## Glycine max LOC100796094 DUF642 domain-containing protein [C6T8R3]

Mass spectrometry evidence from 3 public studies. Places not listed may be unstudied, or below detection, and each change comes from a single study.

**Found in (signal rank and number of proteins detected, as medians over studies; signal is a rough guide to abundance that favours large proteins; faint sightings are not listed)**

radicle | #180 of 3100 (1 study)
leaf | #1300 of 7200 (1 study)
root | #1900 of 5500 (1 study)